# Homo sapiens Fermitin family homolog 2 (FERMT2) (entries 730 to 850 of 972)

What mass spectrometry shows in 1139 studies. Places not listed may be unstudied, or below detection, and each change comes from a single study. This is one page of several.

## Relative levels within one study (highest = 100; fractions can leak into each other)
- foreskin fibroblasts 100, embryoid bodies 51, induced pluripotent stem cells 47
- induced pluripotent stem cells 100, HT-29 cells 9, RKO cells 8
- RPMI-7951 cells 100, SK-MEL-3 cells 37, G-361 cells 35, A375 cells 30, down to SK-MEL-1 cells 13
- NALM-16 cells 100, DND-41 cells 86, CCRF-HSB-2 cells 81, HAL-01 cells 76, down to COG-LL-402h cells 10
- HFE cells 100, MKN cells 70
- iPSC-derived endothelial cells 100, HUVEC 52, induced pluripotent stem cells 26
- fractions of trophectoderm stem cells: extracellular vesicles 100, whole 17, nanovesicles 8
- SK-N-AS cells 100, HEK293T cells 35, Jurkat cells 5, CAL-33 cells 4
- adipocytes 100, white adipose tissue 69, stromal vascular fraction 27
- U2OS cells 100, RPE1 cells 97, HEK293T cells 44, HCT116 cells 26
- SNU-182 cells 100, HLF cells 85, SNU-387 cells 80, Huh7 cells 66, down to HepG2 cells 34
- NCI-H1975 cells 100, NCI-H2030 cells 95, BLM cells 82, LPS141 cells 77, down to K562 cells 3
- cancer-associated fibroblasts culture medium 100, lung cancer cell lines culture medium 70, colorectal cancer cell lines culture medium 41, pancreatic cancer cell lines culture medium 39
- SW1990 cells 100, MIA PaCa-2 cells 38, PANC-1 cells 31, AsPC-1 cells 28, down to Panc 10.05 cells 5
- U2OS cells 100, A549 cells 79, HepG2 cells 53, HEK293 cells 38, down to K562 cells 1
- SNU-182 cells 100, HLF cells 84, SNU-387 cells 79, Huh7 cells 67, down to HepG2 cells 34
- pancreatic stellate cells 100, PANC-1 and stellate cell co-culture 89, PANC-1 cells 29
- A2780 cells 100, SK-OV-3 cells 33, KURAMOCHI cells 32, JHOC-5 cells 19, down to CaOV3 cells 9
- gastric tumor stroma 100, gastric tumor tissue immune cells 15
- fractions of neural stem cells: cytosol 100, whole 91, nucleus 32
- BT-549 cells 100, MCF10A cells 42, MDA-MB-231 cells 39
- fractions of HEK293T cells: whole 100, microsomes 89, REEP5-positive ER membrane vesicles 51
- fractions of MDA-MB-231 cells: small extracellular vesicles 100, large extracellular vesicles 98, motile vesicles 69, blebbisomes 40

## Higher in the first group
- human acute myeloid leukaemia cells; TGS1 knockdown vs control shRNA: 3.1× (n=3)
- human ASC/TERT1 adipose-derived mesenchymal stem cells carrying an empty vector; osteogenic induction for 14 days vs growth medium (day 0), mock control cells: 2.2× (n=3)
- human ASC/TERT1 adipose-derived mesenchymal stem cells carrying a control shRNA vector; osteogenic induction for 14 days vs growth medium (day 0), control shRNA cells: 2.1× (n=3)
- human BT-549 breast cancer cells vs human MCF-10A breast epithelial cells; BT-549 triple-negative breast cancer cells vs non-tumorigenic MCF-10A cells: 2.4× (n=9)
- human BxPC-3 pancreatic ductal adenocarcinoma cells; RS-35d (20 µM, 24 h) vs DMSO vehicle: 2.2× (n=3)
- colorectal carcinoma tissue vs colorectal adenoma tissue; colorectal cancer vs adenoma: 1.8× (n=30)
- esophageal biopsies from humans; Barrett's esophagus vs normal esophagus: 2.9× (n=5)
- human HCC827 lung adenocarcinoma cells; gefitinib-resistant HCC827/GR vs parental HCC827: 1.6× (n=3)
- human HCCLM3 hepatocellular carcinoma cells; TGFB1 (10 ng/mL, 48 h) vs untreated: 2× (n=3)
- human Flp-In T-REx HEK293 cells inducibly expressing V5-FLAG-tagged GCase or empty vector; E326K GCase overexpression vs empty vector: 1.4× (n=2)
- human HEK293 cells; MRPS31 knockout vs wild type: 1.8× (n=4)
- human HEK293 cells; SDHA knockout vs control: 1.8× (n=3)
- extracellular vesicles from human HEK-293T cells; TSPAN2 overexpression vs CD63 overexpression: 1.9× (n=3)
- human HEK293T cells; cysteine-free medium vs complete medium (24 h): 3× (n=4)
- human HEK293T cells; MG132 vs DMSO in cysteine-free medium: 2.2× (n=4)
- human HEK293T cells; MLN4924 vs DMSO in cysteine-free medium: 1.7× (n=4)
- human induced pluripotent stem cells undergoing hepatogenic differentiation; day 12 of hepatogenic differentiation vs day 0 undifferentiated: 1.6× (n=4)
- immature hepatocytes (day 16 of differentiation) derived from human embryonic stem cells; HNF4A DNA-binding domain deletion vs wild type, at day 16: 1.8× (n=4)
- human hiPSC-derived Ngn2-induced neurons vs human hiPSCs; Ngn2-induced neurons (18 days) vs hiPSCs: 2.7× (n=2)
- decellularized extracellular matrix deposited by iPSC-derived cardiac fibroblasts; pro-fibrotic conditions (no bFGF, higher seeding density) vs control (bFGF): 2.4× (n=3)
- human iPSC-derived endothelial cells vs human induced pluripotent stem cells; iPSC-derived endothelial cells (day 21) vs undifferentiated iPSCs: 3.6× (n=3)
- macrophages differentiated from human induced pluripotent stem cells; IFNγ plus LPS vs IL-4 (48 h): 1.6× (n=3)
- human iPSC-derived macrophages (KOLF2 line) differentiated in culture; LPS (24 h) vs unstimulated: 1.6× (n=3)
- human Ff-I01 iPSCs differentiated into hepatocyte-like cells in 2D culture; day 4 of differentiation vs day 0 iPSCs: 3.9× (n=2)
- human Ff-I01 iPSCs differentiated into hepatocyte-like cells in 2D culture; day 7 of differentiation vs day 0 iPSCs: 1.5× (n=3)
- human K562 chronic myeloid leukemia cells and their imatinib-resistant derivative ImR; imatinib-resistant ImR vs parental K562, both drug-free: 3.5× (n=4)
- immortalized human KM155C25 skeletal muscle satellite cells; differentiation day 4 (96 h) vs proliferating myoblasts (day -1): 1.4× (n=3)
- human LNCaP cells grown in charcoal-stripped serum medium; 10 nM R1881 vs ethanol vehicle: 1.6× (n=3)
- human LX-2 hepatic stellate cell line lysates; TGF-β1 vs untreated: 1.7× (n=6)
- human MCF10A cells; TGF-β1 (10 days) vs untreated: 2× (n=2)
- human MCF7 breast cancer cells; long-term estrogen-deprived (LTED) vs parental, both serum-starved and unstimulated: 2.6× (n=3)
- human MCF7 breast cancer cells; long-term estrogen-deprived (LTED) cells in their own estrogen-free medium vs parental cells in normal medium: 1.9× (n=3)
- human MCF7 breast cancer cells; long-term estrogen deprivation vs parental regular medium: 1.9× (n=3)
- human NCI-H1975 lung carcinoma cells; TGF-beta (24 h) vs unstimulated: 1.9× (n=3)
- formalin-fixed paraffin-embedded pancreas tissue from people; pancreatic ductal adenocarcinoma vs normal: 4.7× (n=9)
- human PC3 prostate cancer cells vs human RWPE-1 benign prostate epithelial cells; PC3 prostate cancer cells vs benign RWPE-1 cells, both in MEM: 5.8× (n=3)
- human PC3 cells; compound T (48 h) vs DMSO: 1.6× (n=3)
- human RD embryonal rhabdomyosarcoma cells; STAU1 knockdown vs control: 2.7× (n=3)
- human ReNcell neural stem cells differentiated into neurons; day 3 vs day 0 of neuronal induction, 2D culture: 1.5× (n=2)
- human ReNcell neural stem cells differentiated into neurons; day 8 vs day 0 of neuronal induction, 2D culture: 2× (n=2)
- human ReNcell neural stem cells differentiated into neurons; day 18 vs day 0 of neuronal induction, 2D culture: 2.2× (n=2)
- human induced pluripotent stem cell-derived retinal pigment epithelium monolayers; 12 h after enzymatic dissociation vs undissociated monolayer: 1.4× (n=3)
- human SEM B-cell acute lymphoblastic leukemia cells carrying an auxin-inducible degron on CTCF; CTCF degradation by IAA (48 h) vs untreated: 1.5× (n=3)
- human SH-SY5Y neuroblastoma cells; retinoic acid then retinoic acid plus TPA in 10% FBS for 6 days vs undifferentiated: 1.9× (n=3)
- human SK-BR-3 breast cancer cells; lapatinib plus human serum vs lapatinib alone: 1.6× (n=2)
- vastus lateralis muscle of healthy young men; 14 days of knee-brace immobilization vs baseline: 1.5× (n=18)
- human SW1222 colorectal cancer cells; hypoxia vs normoxia, both at pH 6.4: 2× (n=3)
- human SW1222 colorectal cancer cells; acidic pH 6.4 vs pH 7.4, both in hypoxia: 2.4× (n=3)
- laser-microdissected grey matter of temporal cortex from human post-mortem brain; semantic dementia vs non-demented controls: 1.8× (n=22)
- human WI-38 fibroblasts made senescent by etoposide treatment; RAD23B siRNA vs non-targeting control siRNA, in etoposide-induced senescent cells: 1.3× (n=4)

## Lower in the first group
- human 22Rv1 prostate cancer cells vs human RWPE-1 benign prostate epithelial cells; 22Rv1 prostate cancer cells vs benign RWPE-1 cells, both in MEM: 1.5× (n=3)
- human A549 lung carcinoma cells; PRDX6 knockdown vs control siRNA: 2.5× (n=3)
- human A549 lung carcinoma cells; PRDX6 knockdown vs control siRNA, both with 4 Gy ionizing radiation: 2.2× (n=3)
- adrenal gland tissue from children; adrenocortical tumour vs normal adrenal tissue: 2.8× (n=32)
- extracellular vesicles isolated from human amniotic fluid; term vs second trimester gestation: 2.8× (n=6)
- primary human brain astrocytes cultured from healthy cortical tissue; SARS-CoV-2 infection vs mock: 1.6× (n=3)
- primary human brain astrocytes cultured from healthy cortical tissue; HIV-1 and SARS-CoV-2 co-infection vs mock: 1.8× (n=3)
- human bone marrow-derived mesenchymal stromal cells expanded in culture; adipogenic differentiation (14 days) vs undifferentiated: 1.6× (n=5)
- surgically resected breast tissue from patients with triple-negative breast cancer; triple-negative breast tumor vs matched adjacent non-tumor tissue: 2.2× (n=9)
- human cerebral organoids derived from stem cells; day 43 vs day 0 of differentiation: 1.4× (n=4)
- formalin-fixed paraffin-embedded tissue from colorectal cancer patients; primary colorectal cancer tumour vs normal colon tissue: 2× (n=16)
- colon tissue from colorectal cancer patients; colorectal cancer tumor vs adjacent normal tissue: 1.8× (n=45)
- 10-week cortical organoids differentiated from human induced pluripotent stem cells vs human induced pluripotent stem cells (UCLiOO017-A-1 line); cortical organoids (BrainPhys medium) vs undifferentiated iPSCs: 2.3× (n=3)
- cultured human cancer cells carrying mutant p53 R273H; p53 and p62 double knockdown vs control shRNA: 1.7× (n=2)
- human neocortex-derived neuroepithelial stem cell cultures; 30 days of differentiation vs undifferentiated stem cells: 2.6× (n=3)
- human neocortex-derived neuroepithelial stem cell cultures; 60 days of differentiation vs undifferentiated stem cells: 2.9× (n=3)
- human neocortex-derived neuroepithelial stem cell cultures; 90 days of differentiation vs undifferentiated stem cells: 1.9× (n=3)
- human neocortex-derived neuroepithelial stem cell cultures; 120 days of differentiation vs undifferentiated stem cells: 1.9× (n=2)
- microdissected parenchymal regions of pancreas from pancreatic ductal adenocarcinoma patients; neoplastic parenchyma vs histologically healthy acinar parenchyma: 2.1× (n=9)
- human H460 lung cancer cells; TM9SF2 knockdown vs non-targeting shRNA control: 1.5× (n=3)
- human HAP1 cells; NUP58 hypomorphic mutant clones vs empty vector control, both early passage: 1.3× (n=3)
- human HCT116 colon cancer cells; 40 µM berberine vs DMSO control: 2.5× (n=3, technical repeats)
- human HEK293T cells; chronic heat stress 39 °C for 4 days vs 37 °C, wild type: 1.6× (n=3)
- human HEK293T cells; cPDS vs untreated: 1.5× (n=5)
- human HFF-1 foreskin fibroblasts; HCMV infection (72 h) vs mock, in wild-type cells: 1.9× (n=4)
- human HMC3 microglial cells; Torin2 (24 h) vs DMSO: 1.6× (n=3)
- human Huh7 hepatoma cells; MERS-CoV infection (24 h) vs mock: 1.4× (n=3)
- human iPSC-derived NGN2-induced glial-free excitatory neurons (igNeurons) differentiated from iPSCs; 9 days of differentiation vs undifferentiated iPSCs: 2.1× (n=3)
- human iPSC-derived NGN2-induced glial-free excitatory neurons (igNeurons) differentiated from iPSCs; day 40 neurons vs undifferentiated iPSCs: 2.7× (n=3)
- human induced pluripotent stem cells 201B7 vs human dermal fibroblasts HDF1388 in culture; iPSC 201B7 vs parental dermal fibroblasts: 2.4× (n=3)
- infrarenal abdominal aorta tissue from human adults; aneurysm tissue without thrombus vs control aorta: 7.5× (n=5)
- small extracellular vesicles from the supernatant of human iPSC-derived astrocytes; JC polyomavirus infection (day 21) vs mock infection: 2.1× (n=4)
- human KOLF2.1J iPSCs differentiated into neurons in culture; day 14 of neuronal differentiation vs undifferentiated iPSCs: 1.5× (n=5)
- human KOLF2.1J iPSCs differentiated into neurons in culture; day 21 of neuronal differentiation vs undifferentiated iPSCs: 1.9× (n=5)
- human KOLF2.1J iPSCs differentiated into neurons in culture; day 28 of neuronal differentiation vs undifferentiated iPSCs: 2.2× (n=5)
- human Ff-I01 iPSCs differentiated into hepatocyte-like cells in 2D culture; day 13 of differentiation vs day 0 iPSCs: 1.6× (n=3)
- human Ff-I01 iPSCs differentiated into hepatocyte-like cells in 2D culture; day 17 of differentiation vs day 0 iPSCs: 2.2× (n=2)
- human Ff-I01 iPSCs differentiated into hepatocyte-like cells in 2D culture; day 21 of differentiation vs day 0 iPSCs: 1.6× (n=3)
- human K029A melanoma cells; chronic BRAF-inhibitor resistant vs parental, both DMSO-treated: 2.1× (n=3)
- adjacent non-tumour kidney tissue from patients with chromophobe renal cell carcinoma; chromophobe renal cell carcinoma tumour vs adjacent healthy kidney tissue: 2.3× (n=10)
- liver tissue from patients with hepatocellular carcinoma; hepatocellular carcinoma tumor vs adjacent non-tumor tissue: 2× (n=124)
- liver tissue of hepatocellular carcinoma patients; hepatocellular carcinoma tumor vs matched adjacent non-tumor tissue: 2.3× (n=8)
- liver tissue of patients with metastatic colorectal cancer vs colon tissue of patients with metastatic colorectal cancer; liver metastasis vs normal adjacent colon mucosa: 2.7× (n=4)
- formalin-fixed paraffin-embedded liver tissue from patients with hepatocellular carcinoma; lymphocyte-rich hepatocellular carcinoma vs adjacent normal tissue: 1.5× (n=13)
- immune cell-depleted cell pellets (tumor, hepatocyte and stromal cells) from liver tissue of patients with hepatocellular carcinoma; hepatocellular carcinoma tumor vs adjacent non-tumorous liver: 1.8× (n=29)
- human LNCaP prostate cancer cells vs human RWPE-1 benign prostate epithelial cells; LNCaP prostate cancer cells vs benign RWPE-1 cells, both in MEM: 2.1× (n=3)
- surgically resected lung tissue from lung adenocarcinoma patients; lung adenocarcinoma vs matched adjacent normal lung: 3× (n=22)
- lung tissue of non-small cell lung cancer patients; lung tumor vs normal tumor-adjacent tissue: 2.3× (n=25)